## TMC5, Transmembrane channel-like protein 5 in Homo sapiens

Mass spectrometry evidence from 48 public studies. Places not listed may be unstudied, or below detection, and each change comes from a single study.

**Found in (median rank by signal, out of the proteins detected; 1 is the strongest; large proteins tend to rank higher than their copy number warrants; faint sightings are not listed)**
• transplanted colon organoids	rank 840 of 6700 (1 study)
• sputum	rank 620 of 1800 (2 studies, 350 to 900)
• bronchoalveolar lavage fluid	rank 850 of 2000 (3 studies, 310 to 1100)
• nasal epithelium ALI culture	rank 1500 of 4300 (1 study)
• nasal epithelium ALI culture (Homo sapiens with Severe acute respiratory syndrome coronavirus 2)	rank 1700 of 4300 (1 study)
• honeycomb cyst airway	rank 1700 of 3500 (1 study)
• small airway	rank 1600 of 2600 (1 study)
• H441 cells	rank 2800 of 7600 (3 studies, 2100 to 5000)
• patient-derived tumoroids	rank 3000 of 6600 (1 study)
• intestinal organoid monolayers (Homo sapiens with microbial community)	rank 3000 of 6300 (1 study)
• pancreatic cancer cells	rank 3100 of 6300 (1 study)
• lung	rank 4400 of 9800 (2 studies, 4100 to 4600)
• intestinal epithelial cell monolayers	rank 3300 of 5500 (1 study)
• enteroids	rank 3600 of 6300 (1 study)
• HCT116 cells	rank 4800 of 11000 (1 study)
• gastric cancer cell lines	rank 4000 of 7500 (1 study)
• Calu-3 cells (Homo sapiens with Severe acute respiratory syndrome coronavirus 2)	rank 4000 of 7500 (2 studies, 3200 to 4900)
• colorectal tumor	rank 4400 of 8000 (2 studies, 1800 to 7000)
• metastatic pancreatic ductal adenocarcinoma tumor	rank 4400 of 7000 (1 study)
• colon organoids	rank 4600 of 7400 (1 study)
• A549 cells	rank 4800 of 7900 (1 study)
• VCaP cells	rank 4600 of 7100 (1 study)
• jejunal enteroids	rank 4500 of 6700 (1 study)
• SU.86.86 cells	rank 5400 of 7900 (1 study)
• HT-29 cells	rank 5900 of 9100 (3 studies, 2000 to 6000)

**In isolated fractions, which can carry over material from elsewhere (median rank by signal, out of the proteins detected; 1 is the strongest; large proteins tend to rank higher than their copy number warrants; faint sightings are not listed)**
• bronchial epithelial cells, mucus	rank 230 of 4000 (1 study)
• nasal epithelial cells, mucus	rank 260 of 4000 (1 study)
• amniotic fluid, extracellular vesicles	rank 300 of 3400 (3 studies, 210 to 590)
• MCF10A cells, extracellular vesicles	rank 480 of 2100 (1 study)
• seminal plasma, extracellular vesicles	rank 620 of 2200 (1 study)

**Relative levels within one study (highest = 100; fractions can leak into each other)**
• large intestine cancer cell lines 100, pleura cancer cell lines 94, lung cancer cell lines 43, breast cancer cell lines 42, down to thyroid cancer cells 21
• HCC70 cells 100, HCC1954 cells 83, HCC1937 cells 72, BT-549 cells 59, down to MCF7 cells 31
• HCC1419 cells 100, BT-20 cells 61, HCC38 cells 58, SUM149PT cells 48, down to MCF7 cells 27

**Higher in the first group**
• term vs second trimester gestation [extracellular vesicles isolated from human amniotic fluid]: 3.2× (n=6)
• ancestral SARS-CoV-2 (7 days) vs UV-inactivated ancestral virus [human Calu-3 lung adenocarcinoma cells]: 1.3× (n=3)
• differentiated cells vs stem cells [differentiated epithelial cells of human colon organoids grown in vitro vs stem cells of human colon organoids grown in vitro]: 2× (n=3)
• goblet cells vs stem cells [goblet cells of human colon organoids grown in vitro vs stem cells of human colon organoids grown in vitro]: 1.6× (n=3)
• neoplastic parenchyma vs histologically healthy acinar parenchyma [microdissected parenchymal regions of pancreas from pancreatic ductal adenocarcinoma patients]: 8.7× (n=9)
• 50 µM mitragynine (24 h) vs DMSO vehicle [human HT-29 colorectal adenocarcinoma cells]: 1.5× (n=5)
• 5 uM brequinar (7 days) vs DMSO [human PaTu-8902 pancreatic cancer cells]: 1.3× (n=3)

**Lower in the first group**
• gefitinib-resistant HCC827/GR vs parental HCC827 [human HCC827 lung adenocarcinoma cells]: quantified only in HCC827 parental (n=3)
• squamous cell carcinoma vs adenocarcinoma [early-stage non-small cell lung cancer tumours]: 1.7× (n=32)
• large cell neuroendocrine carcinoma vs adenocarcinoma [early-stage non-small cell lung cancer tumours]: 1.3× (n=10)
• IFN-γ (48 h) vs no IFN-γ, both with negative control siRNA [human NCI-H1944 lung adenocarcinoma cells]: 1.4× (n=3)
• acidic pH 6.4 vs pH 7.4, both in hypoxia [human SW1222 colorectal cancer cells]: 2.2× (n=3)

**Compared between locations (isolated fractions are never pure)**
• milk fat globule membrane fraction vs intact milk fat globules [washed milk fat globules from human breast milk]: 2.1× higher (n=12)

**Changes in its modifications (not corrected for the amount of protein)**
• S266 phosphorylation (Q6UXY8): Salmonella infection (2 h) vs uninfected [human HCT116 cells]: 1.5× higher (n=3)
• S269 phosphorylation (Q6UXY8): cisplatin for 24 h vs untreated, V5 control cells [human OVCAR5 ovarian cancer cells]: 2.3× higher (n=4)
• S269 phosphorylation (Q6UXY8): cisplatin for 24 h vs untreated, V5-CT45 cells [human OVCAR5 ovarian cancer cells]: 2.3× higher (n=4)
• S270 phosphorylation (Q6UXY8): cisplatin for 24 h vs untreated, V5 control cells [human OVCAR5 ovarian cancer cells]: 2.5× higher (n=4)
• S270 phosphorylation (Q6UXY8): cisplatin for 24 h vs untreated, V5-CT45 cells [human OVCAR5 ovarian cancer cells]: 2.3× higher (n=4)
• S274 phosphorylation (Q6UXY8): cisplatin for 24 h vs untreated, V5-CT45 cells [human OVCAR5 ovarian cancer cells]: 1.6× higher (n=4)
• S79 phosphorylation (Q6UXY8): 10% serum (10 min) vs untreated [human DLD-1 cells]: 3.3× higher (n=4)